CHLRE_02g115200v5 Large ribosomal subunit protein uL15/eL18 domain-containing protein in Chlamydomonas reinhardtii

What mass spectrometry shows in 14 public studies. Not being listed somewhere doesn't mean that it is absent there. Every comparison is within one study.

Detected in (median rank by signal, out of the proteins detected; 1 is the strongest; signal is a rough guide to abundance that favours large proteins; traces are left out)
  cultured cells; no. 280 of 2600 (12 studies, middle half 170 to 420)

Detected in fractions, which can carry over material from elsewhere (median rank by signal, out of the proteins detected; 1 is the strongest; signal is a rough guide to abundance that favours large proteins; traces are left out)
  culture medium; no. 99 of 450 (1 study)
  cultured cells, thylakoids; no. 300 of 2200 (1 study)

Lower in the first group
  very low CO2 (24 h) vs high CO2, in wild type [Chlamydomonas reinhardtii CC-4349 cells grown photoautotrophically]: 1.6x (n=6)